## cs.S – Citrate synthase, Xenopus laevis

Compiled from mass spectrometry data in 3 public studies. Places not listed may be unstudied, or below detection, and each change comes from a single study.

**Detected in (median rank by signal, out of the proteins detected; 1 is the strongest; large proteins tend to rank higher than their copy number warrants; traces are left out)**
- animal cap blastomeres — rank 340 of 740 (1 study)
- oocytes — rank 3200 of 5100 (1 study)

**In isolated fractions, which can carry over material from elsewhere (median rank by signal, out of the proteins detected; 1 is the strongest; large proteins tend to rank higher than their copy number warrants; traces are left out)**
- D11 blastomere, aspirated subcellular portion — rank 120 of 1200 (1 study)